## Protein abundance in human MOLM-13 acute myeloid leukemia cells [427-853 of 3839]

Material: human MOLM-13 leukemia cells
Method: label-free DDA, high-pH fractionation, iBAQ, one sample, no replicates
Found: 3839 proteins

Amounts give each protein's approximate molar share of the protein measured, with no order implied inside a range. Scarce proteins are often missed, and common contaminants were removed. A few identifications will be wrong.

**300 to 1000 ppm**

| Gene name | Accession | Name |
| --- | --- | --- |
| AARS1 | P49588 | Alanine--tRNA ligase, cytoplasmic |
| ACTL6A | O96019 | Actin-like protein 6A |
| ADI1 | Q9BV57 | Acireductone dioxygenase |
| AIMP1 | Q12904 | Aminoacyl tRNA synthase complex-interacting multifunctional protein 1 |
| ANXA7 | P20073 | Annexin A7 |
| ARF4 | P18085 | ADP-ribosylation factor 4 |
| ARPC5L | Q9BPX5 | Actin-related protein 2/3 complex subunit 5-like protein |
| BAG2 | O95816 | BAG family molecular chaperone regulator 2 |
| COA6 | Q5JTJ3 | Cytochrome c oxidase assembly factor 6 homolog |
| COPZ1 | P61923 | Coatomer subunit zeta-1 |
| CPT1A | P50416 | Carnitine O-palmitoyltransferase 1, liver isoform |
| CTBP1 | Q13363 | C-terminal-binding protein 1 |
| CTPS1 | P17812 | CTP synthase 1 |
| DARS1 | P14868 | Aspartate--tRNA ligase, cytoplasmic |
| DCXR | Q7Z4W1 | L-xylulose reductase |
| DDOST | P39656 | Dolichyl-diphosphooligosaccharide--protein glycosyltransferase 48 kDa subunit |
| DDX18 | Q9NVP1 | ATP-dependent RNA helicase DDX18 |
| DLD | P09622 | Dihydrolipoyl dehydrogenase, mitochondrial |
| EIF2S1 | P05198 | Eukaryotic translation initiation factor 2 subunit 1 |
| EIF2S2 | P20042 | Eukaryotic translation initiation factor 2 subunit 2 |
| EIF3C/EIF3CL | Q99613 | Eukaryotic translation initiation factor 3 subunit C |
| EIF4E | P06730 | Eukaryotic translation initiation factor 4E |
| FH | P07954 | Fumarate hydratase, mitochondrial |
| FLNA | P21333 | Filamin-A |
| GLOD4 | Q9HC38 | Glyoxalase domain-containing protein 4 |
| GRAP2 | O75791 | GRB2-related adapter protein 2 |
| GSTM4/GSTM1 | Q03013 | Glutathione S-transferase Mu 4 |
| GTF2I | P78347 | General transcription factor II-I |
| HAT1 | O14929 | Histone acetyltransferase type B catalytic subunit |
| HDAC2 | Q92769 | Histone deacetylase 2 |
| HINT1 | P49773 | Adenosine 5'-monophosphoramidase HINT1 |
| HLA-A | P04439 | HLA class I histocompatibility antigen, A alpha chain |
| HMGCS1 | Q01581 | Hydroxymethylglutaryl-CoA synthase, cytoplasmic |
| HYOU1 | Q9Y4L1 | Hypoxia up-regulated protein 1 |
| JPT1 | Q9UK76 | Jupiter microtubule associated homolog 1 |
| LAP3 | P28838 | Cytosol aminopeptidase |
| LPXN | O60711 | Leupaxin |
| LSM12 | Q3MHD2 | Protein LSM12 |
| MANF | P55145 | Mesencephalic astrocyte-derived neurotrophic factor |
| MCM4 | P33991 | DNA replication licensing factor MCM4 |
| MCM6 | Q14566 | DNA replication licensing factor MCM6 |
| MIX23 | Q4VC31 | Protein MIX23 |
| MOB1A/MOB1B | Q9H8S9 | MOB kinase activator 1A |
| MTAP | Q13126 | S-methyl-5'-thioadenosine phosphorylase |
| NAPA | P54920 | Alpha-soluble NSF attachment protein |
| NARS1 | O43776 | Asparagine--tRNA ligase, cytoplasmic |
| NDUFS5 | O43920 | NADH dehydrogenase [ubiquinone] iron-sulfur protein 5 |
| NHERF1 | O14745 | Na(+)/H(+) exchange regulatory cofactor NHE-RF1 |
| NTPCR | Q9BSD7 | Cancer-related nucleoside-triphosphatase |
| OAT | P04181 | Ornithine aminotransferase, mitochondrial |
| P4HB | P07237 | Protein disulfide-isomerase |
| PDIA4 | P13667 | Protein disulfide-isomerase A4 |
| PEPD | P12955 | Xaa-Pro dipeptidase |
| PFDN5 | Q99471 | Prefoldin subunit 5 |
| PRDX2 | P32119 | Peroxiredoxin-2 |
| PSMA1 | P25786 | Proteasome subunit alpha type-1 |
| PSMB3 | P49720 | Proteasome subunit beta type-3 |
| PSME3 | P61289 | Proteasome activator complex subunit 3 |
| PYCR2 | Q96C36 | Pyrroline-5-carboxylate reductase 2 |
| RBM39 | Q14498 | RNA-binding protein 39 |
| RCC2 | Q9P258 | Protein RCC2 |
| RNPEP | Q9H4A4 | Aminopeptidase B |
| SAR1A | Q9NR31 | Small COPII coat GTPase SAR1A |
| SEC61B | P60468 | Protein transport protein Sec61 subunit beta |
| SEPTIN6 | Q14141 | Septin-6 |
| SERPINB1 | P30740 | Leukocyte elastase inhibitor |
| SHMT2 | P34897 | Serine hydroxymethyltransferase, mitochondrial |
| SNRPA1 | P09661 | U2 small nuclear ribonucleoprotein A' |
| SSBP1 | Q04837 | Single-stranded DNA-binding protein, mitochondrial |
| STOM | P27105 | Stomatin |
| STOML2 | Q9UJZ1 | Stomatin-like protein 2, mitochondrial |
| TKT | P29401 | Transketolase |
| TLN1 | Q9Y490 | Talin-1 |
| TMED7 | Q9Y3B3 | Transmembrane emp24 domain-containing protein 7 |
| TMPO | P42166 | Lamina-associated polypeptide 2, isoform alpha |
| TOMM22 | Q9NS69 | Mitochondrial import receptor subunit TOM22 homolog |
| UBE2V1/UBE2V2 | Q13404 | Ubiquitin-conjugating enzyme E2 variant 1 |
| UQCRC2 | P22695 | Cytochrome b-c1 complex subunit 2, mitochondrial |
| VAT1 | Q99536 | Synaptic vesicle membrane protein VAT-1 homolog |

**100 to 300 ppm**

| Gene name | Accession | Name |
| --- | --- | --- |
| ABCE1 | P61221 | ATP-binding cassette sub-family E member 1 |
| ABCF1 | Q8NE71 | ATP-binding cassette sub-family F member 1 |
| ABCF2 | Q9UG63 | ATP-binding cassette sub-family F member 2 |
| ACAA2 | P42765 | 3-ketoacyl-CoA thiolase, mitochondrial |
| ACLY | P53396 | ATP-citrate synthase |
| ACO2 | Q99798 | Aconitate hydratase, mitochondrial |
| ACTN1 | P12814 | Alpha-actinin-1 |
| ACTR1A | P61163 | Alpha-centractin |
| ADH5 | P11766 | Alcohol dehydrogenase class-3 |
| ADSL | P30566 | Adenylosuccinate lyase |
| AIFM1 | O95831 | Apoptosis-inducing factor 1, mitochondrial |
| AIMP2 | Q13155 | Aminoacyl tRNA synthase complex-interacting multifunctional protein 2 |
| AK3 | Q9UIJ7 | GTP:AMP phosphotransferase AK3, mitochondrial |
| ALDH18A1 | P54886 | Delta-1-pyrroline-5-carboxylate synthase |
| ALDH9A1 | P49189 | 4-trimethylaminobutyraldehyde dehydrogenase |
| ALYREF | Q86V81 | THO complex subunit 4 |
| ANXA11 | P50995 | Annexin A11 |
| AP2B1 | P63010 | AP-2 complex subunit beta |
| APRT | P07741 | Adenine phosphoribosyltransferase |
| ARCN1 | P48444 | Coatomer subunit delta |
| ARPC2 | O15144 | Actin-related protein 2/3 complex subunit 2 |
| ATL3 | Q6DD88 | Atlastin-3 |
| ATP5PD | O75947 | ATP synthase peripheral stalk subunit d, mitochondrial |
| ATP6V1A | P38606 | V-type proton ATPase catalytic subunit A |
| ATP6V1B2 | P21281 | V-type proton ATPase subunit B, brain isoform |
| ATP6V1E1/ATP6V1E2 | P36543 | V-type proton ATPase subunit E 1 |
| B2M | P61769 | Beta-2-microglobulin |
| BOP1 | Q14137 | Ribosome biogenesis protein BOP1 |
| BPNT1 | O95861 | 3'(2'),5'-bisphosphate nucleotidase 1 |
| BSG | P35613 | Basigin |
| BUB3 | O43684 | Mitotic checkpoint protein BUB3 |
| BZW2 | Q9Y6E2 | eIF5-mimic protein 1 |
| CACYBP | Q9HB71 | Calcyclin-binding protein |
| CAD | P27708 | Multifunctional protein CAD |
| CAND1 | Q86VP6 | Cullin-associated NEDD8-dissociated protein 1 |
| CARHSP1 | Q9Y2V2 | Calcium-regulated heat-stable protein 1 |
| CAT | P04040 | Catalase |
| CCAR2 | Q8N163 | Cell cycle and apoptosis regulator protein 2 |
| CCDC124 | Q96CT7 | Coiled-coil domain-containing protein 124 |
| CCDC47 | Q96A33 | PAT complex subunit CCDC47 |
| CD38 | P28907 | ADP-ribosyl cyclase/cyclic ADP-ribose hydrolase 1 |
| CDC123 | O75794 | Translation initiation factor eIF2 assembly protein |
| CELF2 | V9GYD9 | CUGBP Elav-like family member 2 |
| CGGBP1 | Q9UFW8 | CGG triplet repeat-binding protein 1 |
| CHMP4B | Q9H444 | Charged multivesicular body protein 4b |
| CHTOP | Q9Y3Y2 | Chromatin target of PRMT1 protein |
| CIAO2B | Q9Y3D0 | Cytosolic iron-sulfur assembly component 2B |
| CISD2 | Q8N5K1 | CDGSH iron-sulfur domain-containing protein 2 |
| CMPK1 | P30085 | UMP-CMP kinase |
| CNBP | P62633 | CCHC-type zinc finger nucleic acid binding protein |
| CNDP2 | Q96KP4 | Cytosolic non-specific dipeptidase |
| CNPY2 | Q9Y2B0 | Protein canopy homolog 2 |
| COPA | P53621 | Coatomer subunit alpha |
| COPS4 | Q9BT78 | COP9 signalosome complex subunit 4 |
| COPS8 | Q99627 | COP9 signalosome complex subunit 8 |
| CPSF6 | Q16630 | Cleavage and polyadenylation specificity factor subunit 6 |
| CRYZ | Q08257 | Quinone oxidoreductase |
| CSDE1 | O75534 | Cold shock domain-containing protein E1 |
| CSE1L | P55060 | Exportin-2 |
| CSNK2A2 | P19784 | Casein kinase II subunit alpha' |
| CSRP1 | P21291 | Cysteine and glycine-rich protein 1 |
| CTSB | P07858 | Cathepsin B |
| CTSC | P53634 | Dipeptidyl peptidase 1 |
| CTSD | F8WD96 | Cathepsin D |
| CYC1 | P08574 | Cytochrome c1, heme protein, mitochondrial |
| CYRIB | Q9NUQ9 | CYFIP-related Rac1 interactor B |
| DBI | P07108 | Acyl-CoA-binding protein |
| DBNL | Q9UJU6 | Drebrin-like protein |
| DCPS | Q96C86 | m7GpppX diphosphatase |
| DCTPP1 | Q9H773 | dCTP pyrophosphatase 1 |
| DDB1 | Q16531 | DNA damage-binding protein 1 |
| DDX3X | O00571 | ATP-dependent RNA helicase DDX3X |
| DDX6 | P26196 | Probable ATP-dependent RNA helicase DDX6 |
| DEF6 | Q9H4E7 | Differentially expressed in FDCP 6 homolog |
| DEK | P35659 | Protein DEK |
| DIABLO | Q9NR28 | Diablo IAP-binding mitochondrial protein |
| DKFZp564P2062 | Q7Z503 | Succinyl-CoA ligase subunit beta |
| DNAJA2 | O60884 | DnaJ homolog subfamily A member 2 |
| DNAJB11 | Q9UBS4 | DnaJ homolog subfamily B member 11 |
| DNAJC9 | Q8WXX5 | DnaJ homolog subfamily C member 9 |
| DPP3 | Q9NY33 | Dipeptidyl peptidase 3 |
| DUSP3 | P51452 | Dual specificity protein phosphatase 3 |
| ECH1 | Q13011 | Delta(3,5)-Delta(2,4)-dienoyl-CoA isomerase, mitochondrial |
| ECHDC1 | Q9NTX5 | Ethylmalonyl-CoA decarboxylase |
| EFHD2 | Q96C19 | EF-hand domain-containing protein D2 |
| EFTUD2 | Q15029 | 116 kDa U5 small nuclear ribonucleoprotein component |
| EHD1 | Q9H4M9 | EH domain-containing protein 1 |
| EIF1AX/EIF1AY | P47813 | Eukaryotic translation initiation factor 1A, X-chromosomal |
| EIF2B1 | Q14232 | Translation initiation factor eIF2B subunit alpha |
| EIF3A | Q14152 | Eukaryotic translation initiation factor 3 subunit A |
| EIF3G | O75821 | Eukaryotic translation initiation factor 3 subunit G |
| EIF3I | Q13347 | Eukaryotic translation initiation factor 3 subunit I |
| EIF3L | Q9Y262 | Eukaryotic translation initiation factor 3 subunit L |
| EIF3M | Q7L2H7 | Eukaryotic translation initiation factor 3 subunit M |
| EIF4A2 | Q14240 | Eukaryotic initiation factor 4A-II |
| EIF4G1 | Q04637 | Eukaryotic translation initiation factor 4 gamma 1 |
| EMD | P50402 | Emerin |
| EMG1 | Q92979 | Ribosomal RNA small subunit methyltransferase NEP1 |
| EPRS1 | P07814 | Bifunctional glutamate/proline--tRNA ligase |
| ERLIN2 | O94905 | Erlin-2 |
| ERP44 | Q9BS26 | Endoplasmic reticulum resident protein 44 |
| ETF1 | P62495 | Eukaryotic peptide chain release factor subunit 1 |
| EXOSC4 | Q9NPD3 | Exosome complex component RRP41 |
| EXOSC7 | Q15024 | Exosome complex component RRP42 |
| EXOSC8 | Q96B26 | Exosome complex component RRP43 |
| EXOSC9 | Q06265 | Exosome complex component RRP45 |
| FAH | P16930 | Fumarylacetoacetase |
| FAM162A | Q96A26 | Protein FAM162A |
| FARSB | Q9NSD9 | Phenylalanine--tRNA ligase beta subunit |
| FBL | P22087 | rRNA 2'-O-methyltransferase fibrillarin |
| FIS1 | Q9Y3D6 | Mitochondrial fission 1 protein |
| FXN | Q16595 | Frataxin, mitochondrial |
| G3BP2 | Q9UN86 | Ras GTPase-activating protein-binding protein 2 |
| GABARAPL2 | P60520 | Gamma-aminobutyric acid receptor-associated protein-like 2 |
| GALK1 | P51570 | Galactokinase |
| GALNT2 | Q10471 | Polypeptide N-acetylgalactosaminyltransferase 2 |
| GARS1 | P41250 | Glycine--tRNA ligase |
| GET3 | O43681 | ATPase GET3 |
| GFM1 | Q96RP9 | Elongation factor G, mitochondrial |
| GFUS | Q13630 | GDP-L-fucose synthase |
| GLRX | P35754 | Glutaredoxin-1 |
| GLUD1 | P00367 | Glutamate dehydrogenase 1, mitochondrial |
| GLUL | P15104 | Glutamine synthetase |
| GMPS | P49915 | GMP synthase [glutamine-hydrolyzing] |
| GNB2 | P62879 | Guanine nucleotide-binding protein G(I)/G(S)/G(T) subunit beta-2 |
| GNL3 | Q9BVP2 | Guanine nucleotide-binding protein-like 3 |
| GOT1 | P17174 | Aspartate aminotransferase, cytoplasmic |
| GRPEL1 | Q9HAV7 | GrpE protein homolog 1, mitochondrial |
| GSPT1/GSPT2 | P15170 | Eukaryotic peptide chain release factor GTP-binding subunit ERF3A |
| GSR | P00390 | Glutathione reductase, mitochondrial |
| GYG1 | P46976 | Glycogenin-1 |
| HADHA | P40939 | Trifunctional enzyme subunit alpha, mitochondrial |
| HDGF | P51858 | Hepatoma-derived growth factor |
| HMGA1 | P17096 | High mobility group protein HMG-I/HMG-Y |
| HMGB3 | O15347 | High mobility group protein B3 |
| HNRNPDL | O14979 | Heterogeneous nuclear ribonucleoprotein D-like |
| HNRNPF | P52597 | Heterogeneous nuclear ribonucleoprotein F |
| HNRNPUL1 | Q9BUJ2 | Heterogeneous nuclear ribonucleoprotein U-like protein 1 |
| HNRNPUL2 | Q1KMD3 | Heterogeneous nuclear ribonucleoprotein U-like protein 2 |
| HPGDS | O60760 | Hematopoietic prostaglandin D synthase |
| HSD17B4 | P51659 | Peroxisomal multifunctional enzyme type 2 |
| HSPA4 | P34932 | Heat shock 70 kDa protein 4 |
| HSPA4L | O95757 | Heat shock 70 kDa protein 4L |
| IDH1 | O75874 | Isocitrate dehydrogenase [NADP] cytoplasmic |
| IDH2 | P48735 | Isocitrate dehydrogenase [NADP], mitochondrial |
| IDH3A | P50213 | Isocitrate dehydrogenase [NAD] subunit alpha, mitochondrial |
| IMPA1 | P29218 | Inositol monophosphatase 1 |
| IPO5 | O00410 | Importin-5 |
| IPO7 | O95373 | Importin-7 |
| IQGAP1 | P46940 | Ras GTPase-activating-like protein IQGAP1 |
| IST1 | P53990 | IST1 homolog |
| ITGB2 | P05107 | Integrin beta-2 |
| KARS1 | Q15046 | Lysine--tRNA ligase |
| KPNA4 | O00629 | Importin subunit alpha-3 |
| LASP1 | Q14847 | LIM and SH3 domain protein 1 |
| LEF1 | Q9UJU2 | Lymphoid enhancer-binding factor 1 |
| LMAN2 | Q12907 | Vesicular integral-membrane protein VIP36 |
| LRRC47 | Q8N1G4 | Leucine-rich repeat-containing protein 47 |
| LSM8 | O95777 | U6 snRNA-associated Sm-like protein LSm8 |
| LYN | P07948 | Tyrosine-protein kinase Lyn |
| LYRM4 | Q9HD34 | LYR motif-containing protein 4 |
| MACROH2A1 | O75367 | Core histone macro-H2A.1 |
| MAPK14 | L7RSM2 | Mitogen-activated protein kinase |
| MAT2A | P31153 | S-adenosylmethionine synthase isoform type-2 |
| MATR3 | P43243 | Matrin-3 |
| MCM2 | P49736 | DNA replication licensing factor MCM2 |
| MCM3 | P25205 | DNA replication licensing factor MCM3 |
| MCM5 | P33992 | DNA replication licensing factor MCM5 |
| MCM7 | P33993 | DNA replication licensing factor MCM7 |
| MESD | Q14696 | LRP chaperone MESD |
| METAP2 | P50579 | Methionine aminopeptidase 2 |
| MLEC | Q14165 | Malectin |
| MPST | P25325 | 3-mercaptopyruvate sulfurtransferase |
| MRPL21 | Q7Z2W9 | Large ribosomal subunit protein bL21m |
| MRPL23 | Q16540 | Large ribosomal subunit protein uL23m |
| MRPL49 | Q13405 | Large ribosomal subunit protein mL49 |
| MRPS23 | Q9Y3D9 | Small ribosomal subunit protein mS23 |
| MRPS28 | Q9Y2Q9 | Small ribosomal subunit protein bS1m |
| MTA2 | O94776 | Metastasis-associated protein MTA2 |
| MTCH2 | Q9Y6C9 | Mitochondrial carrier homolog 2 |
| MTDH | Q86UE4 | Protein LYRIC |
| MYDGF | Q969H8 | Myeloid-derived growth factor |
| NAA15 | Q9BXJ9 | N-alpha-acetyltransferase 15, NatA auxiliary subunit |
| NANS | Q9NR45 | N-acetylneuraminate-9-phosphate synthase |
| NAXE | Q8NCW5 | NAD(P)H-hydrate epimerase |
| NDUFA13 | Q9P0J0 | NADH dehydrogenase [ubiquinone] 1 alpha subcomplex subunit 13 |
| NDUFA6 | P56556 | NADH dehydrogenase [ubiquinone] 1 alpha subcomplex subunit 6 |
| NDUFS3 | O75489 | NADH dehydrogenase [ubiquinone] iron-sulfur protein 3, mitochondrial |
| NDUFV2 | P19404 | NADH dehydrogenase [ubiquinone] flavoprotein 2, mitochondrial |
| NIFK | Q9BYG3 | MKI67 FHA domain-interacting nucleolar phosphoprotein |
| NMT1 | P30419 | Glycylpeptide N-tetradecanoyltransferase 1 |
| NNT | Q13423 | NAD(P) transhydrogenase, mitochondrial |
| NOP10 | Q9NPE3 | H/ACA ribonucleoprotein complex subunit 3 |
| NOP56 | O00567 | Nucleolar protein 56 |
| NPEPPS | P55786 | Puromycin-sensitive aminopeptidase |
| NPM1 | P06748 | Nucleophosmin |
| NUBP2 | Q9Y5Y2 | Cytosolic Fe-S cluster assembly factor NUBP2 |
| NUDCD2 | Q8WVJ2 | NudC domain-containing protein 2 |
| NUDT1 | P36639 | Oxidized purine nucleoside triphosphate hydrolase |
| NUMA1 | Q14980 | Nuclear mitotic apparatus protein 1 |
| NUP43 | Q8NFH3 | Nucleoporin Nup43 |
| NUP50 | Q9UKX7 | Nuclear pore complex protein Nup50 |
| OCIAD1 | Q9NX40 | OCIA domain-containing protein 1 |
| OLA1 | Q9NTK5 | Obg-like ATPase 1 |
| ORMDL3 | Q8N138 | ORM1-like protein 3 |
| PAK2 | Q13177 | Serine/threonine-protein kinase PAK 2 |
| PBDC1 | Q9BVG4 | Protein PBDC1 |
| PCMT1 | P22061 | Protein-L-isoaspartate(D-aspartate) O-methyltransferase |
| PDAP1 | Q13442 | 28 kDa heat- and acid-stable phosphoprotein |
| PDCD6IP | Q8WUM4 | Programmed cell death 6-interacting protein |
| PDHB | P11177 | Pyruvate dehydrogenase E1 component subunit beta, mitochondrial |
| PGAM5 | Q96HS1 | Serine/threonine-protein phosphatase PGAM5, mitochondrial |
| PGLS | O95336 | 6-phosphogluconolactonase |
| PGM2 | Q96G03 | Phosphopentomutase |
| PGRMC1 | O00264 | Membrane-associated progesterone receptor component 1 |
| PGRMC2 | O15173 | Membrane-associated progesterone receptor component 2 |
| PHPT1 | Q9NRX4 | 14 kDa phosphohistidine phosphatase |
| PIP4K2A | P48426 | Phosphatidylinositol 5-phosphate 4-kinase type-2 alpha |
| PLPBP | O94903 | Pyridoxal phosphate homeostasis protein |
| PMPCB | O75439 | Mitochondrial-processing peptidase subunit beta |
| PPIG | Q13427 | Peptidyl-prolyl cis-trans isomerase G |
| PPIL3 | Q9H2H8 | Peptidyl-prolyl cis-trans isomerase-like 3 |
| PPP2CB/PPP2CA | P62714 | Serine/threonine-protein phosphatase 2A catalytic subunit beta isoform |
| PPP2R1A | P30153 | Serine/threonine-protein phosphatase 2A 65 kDa regulatory subunit A alpha isoform |
| PPT1 | P50897 | Palmitoyl-protein thioesterase 1 |
| PRKDC | P78527 | DNA-dependent protein kinase catalytic subunit |
| PRKRA | O75569 | Interferon-inducible double-stranded RNA-dependent protein kinase activator A |
| PRPF19 | Q9UMS4 | Pre-mRNA-processing factor 19 |
| PRPF38A | Q8NAV1 | Pre-mRNA-splicing factor 38A |
| PSMA2 | P25787 | Proteasome subunit alpha type-2 |
| PSMB8 | P28062 | Proteasome subunit beta type-8 |
| PSMC2 | P35998 | 26S proteasome regulatory subunit 7 |
| PSMC5 | P62195 | 26S proteasome regulatory subunit 8 |
| PSMD13 | Q9UNM6 | 26S proteasome non-ATPase regulatory subunit 13 |
| PSMD14 | O00487 | 26S proteasome non-ATPase regulatory subunit 14 |
| PSMD2 | Q13200 | 26S proteasome non-ATPase regulatory subunit 2 |
| PSMD3 | O43242 | 26S proteasome non-ATPase regulatory subunit 3 |
| PSMD6 | Q15008 | 26S proteasome non-ATPase regulatory subunit 6 |
| PSMD7 | P51665 | 26S proteasome non-ATPase regulatory subunit 7 |
| PSME2 | Q9UL46 | Proteasome activator complex subunit 2 |
| PSMF1 | Q92530 | Proteasome inhibitor PI31 subunit |
| PSPC1 | Q8WXF1 | Paraspeckle component 1 |
| PTGES3 | Q15185 | Prostaglandin E synthase 3 |
| PTPA | Q15257 | Serine/threonine-protein phosphatase 2A activator |
| PTPRC | P08575 | Receptor-type tyrosine-protein phosphatase C |
| PUF60 | E9PQ56 | Poly(U)-binding-splicing factor PUF60 |
| PYCR1 | P32322 | Pyrroline-5-carboxylate reductase 1, mitochondrial |
| QARS1 | P47897 | Glutamine--tRNA ligase |
| QDPR | P09417 | Dihydropteridine reductase |
| QKI | Q96PU8 | KH domain-containing RNA-binding protein QKI |
| RAC1 | P63000 | Ras-related C3 botulinum toxin substrate 1 |
| RARS1 | P54136 | Arginine--tRNA ligase, cytoplasmic |
| RBM4B | Q9BQ04 | RNA-binding protein 4B |
| RCC1 | P18754 | Regulator of chromosome condensation |
| RDH11 | Q8TC12 | Retinol dehydrogenase 11 |
| REXO2 | Q9Y3B8 | Oligoribonuclease, mitochondrial |
| RFC5 | P40937 | Replication factor C subunit 5 |
| RHEB | Q15382 | GTP-binding protein Rheb |
| RNASEH2A | O75792 | Ribonuclease H2 subunit A |
| RNF114 | Q9Y508 | E3 ubiquitin-protein ligase RNF114 |
| RPA1 | P27694 | Replication protein A 70 kDa DNA-binding subunit |
| RPA2 | P15927 | Replication protein A 32 kDa subunit |
| RPE | Q96AT9 | Ribulose-phosphate 3-epimerase |
| RPS15A | P62244 | Small ribosomal subunit protein uS8 |
| RPS26/RPS26P11 | P62854 | Small ribosomal subunit protein eS26 |
| RRM1 | P23921 | Ribonucleoside-diphosphate reductase large subunit |
| RRM2 | P31350 | Ribonucleoside-diphosphate reductase subunit M2 |
| RRP1B | Q14684 | Ribosomal RNA processing protein 1 homolog B |
| RSL1D1 | O76021 | Ribosomal L1 domain-containing protein 1 |
| RTCB | Q9Y3I0 | RNA-splicing ligase RtcB homolog |
| SAMSN1 | Q9NSI8 | SAM domain-containing protein SAMSN-1 |
| SARNP | P82979 | SAP domain-containing ribonucleoprotein |
| SASH3 | O75995 | SAM and SH3 domain-containing protein 3 |
| SCAMP3 | O14828 | Secretory carrier-associated membrane protein 3 |
| SEC13 | P55735 | Protein SEC13 homolog |
| SEC22B | O75396 | Vesicle-trafficking protein SEC22b |
| SELENOH | Q8IZQ5 | Selenoprotein H |
| SEPTIN2 | Q15019 | Septin-2 |
| SF3A3 | Q12874 | Splicing factor 3A subunit 3 |
| SF3B2 | Q13435 | Splicing factor 3B subunit 2 |
| SF3B6 | Q9Y3B4 | Splicing factor 3B subunit 6 |
| SKIC8 | Q9GZS3 | Superkiller complex protein 8 |
| SMC4 | Q9NTJ3 | Structural maintenance of chromosomes protein 4 |
| SMU1 | Q2TAY7 | WD40 repeat-containing protein SMU1 |
| SNCA | P37840 | Alpha-synuclein |
| SND1 | Q7KZF4 | Staphylococcal nuclease domain-containing protein 1 |
| SNRNP200 | O75643 | U5 small nuclear ribonucleoprotein 200 kDa helicase |
| SNRPB/SNRPN | P14678 | Small nuclear ribonucleoprotein-associated proteins B and B' |
| SNU13 | P55769 | NHP2-like protein 1 |
| SNX3 | O60493 | Sorting nexin-3 |
| SNX8 | Q9Y5X2 | Sorting nexin-8 |
| SOD2 | P04179 | Superoxide dismutase [Mn], mitochondrial |
| SRP68 | Q9UHB9 | Signal recognition particle subunit SRP68 |
| SRP72 | O76094 | Signal recognition particle subunit SRP72 |
| SRPRB | Q9Y5M8 | Signal recognition particle receptor subunit beta |
| SRSF10/SRSF12 | O75494 | Serine/arginine-rich splicing factor 10 |
| SRSF11 | Q05519 | Serine/arginine-rich splicing factor 11 |
| SSB | P05455 | Lupus La protein |
| SSNA1 | O43805 | Microtubule nucleation factor SSNA1 |
| STAT1 | P42224 | Signal transducer and activator of transcription 1-alpha/beta |
| STK26 | Q9P289 | Serine/threonine-protein kinase 26 |
| STRAP | Q9Y3F4 | Serine-threonine kinase receptor-associated protein |
| STT3A | P46977 | Dolichyl-diphosphooligosaccharide--protein glycosyltransferase subunit STT3A |
| STX7 | O15400 | Syntaxin-7 |
| SUCLG1 | P53597 | Succinate--CoA ligase [ADP/GDP-forming] subunit alpha, mitochondrial |
| SUPT16H | Q9Y5B9 | FACT complex subunit SPT16 |
| SYPL1 | Q16563 | Synaptophysin-like protein 1 |
| TACO1 | Q9BSH4 | Translational activator of cytochrome c oxidase 1 |
| TARS1 | P26639 | Threonine--tRNA ligase 1, cytoplasmic |
| TBCB | Q99426 | Tubulin-folding cofactor B |
| THOC3 | Q96J01 | THO complex subunit 3 |
| TIMM9 | Q9Y5J7 | Mitochondrial import inner membrane translocase subunit Tim9 |
| TMED2 | Q15363 | Transmembrane emp24 domain-containing protein 2 |
| TMED3 | Q9Y3Q3 | Transmembrane emp24 domain-containing protein 3 |
| TMED9 | Q9BVK6 | Transmembrane emp24 domain-containing protein 9 |
| TMEM263 | Q8WUH6 | Transmembrane protein 263 |
| TMOD3 | Q9NYL9 | Tropomodulin-3 |
| TOP2B | Q02880 | DNA topoisomerase 2-beta |
| TPD52L2 | O43399 | Tumor protein D54 |
| TPMT | P51580 | Thiopurine S-methyltransferase |
| TRA2A | Q13595 | Transformer-2 protein homolog alpha |
| TRAP1 | Q12931 | Heat shock protein 75 kDa, mitochondrial |
| TTC9C | Q8N5M4 | Tetratricopeptide repeat protein 9C |
| TXNDC5 | Q8NBS9 | Thioredoxin domain-containing protein 5 |
| TYMS | P04818 | Thymidylate synthase |
| UBA2 | Q9UBT2 | SUMO-activating enzyme subunit 2 |
| UBE2M | P61081 | NEDD8-conjugating enzyme Ubc12 |
| UBE2S | Q16763 | Ubiquitin-conjugating enzyme E2 S |
| UBXN1 | Q04323 | UBX domain-containing protein 1 |
| UCHL5 | Q9Y5K5 | Ubiquitin carboxyl-terminal hydrolase isozyme L5 |
| UCK2 | Q9BZX2 | Uridine-cytidine kinase 2 |
| UFC1 | Q9Y3C8 | Ubiquitin-fold modifier-conjugating enzyme 1 |
| UGP2 | Q16851 | UTP--glucose-1-phosphate uridylyltransferase |
| UPF1 | Q92900 | Regulator of nonsense transcripts 1 |
| UQCRC1 | P31930 | Cytochrome b-c1 complex subunit 1, mitochondrial |
| UROD | P06132 | Uroporphyrinogen decarboxylase |
| USP14 | P54578 | Ubiquitin carboxyl-terminal hydrolase 14 |
| VARS1 | P26640 | Valine--tRNA ligase |
| VCL | P18206 | Vinculin |
| VCPIP1 | Q96JH7 | Deubiquitinating protein VCPIP1 |
| VPS35 | Q96QK1 | Vacuolar protein sorting-associated protein 35 |
| WDR1 | O75083 | WD repeat-containing protein 1 |
| WDR12 | Q9GZL7 | Ribosome biogenesis protein WDR12 |
| WDR74 | Q6RFH5 | WD repeat-containing protein 74 |
| XPO1 | O14980 | Exportin-1 |
| XPR1 | Q9UBH6 | Solute carrier family 53 member 1 |
| YWHAH | Q04917 | 14-3-3 protein eta |
| ZYX | Q15942 | Zyxin |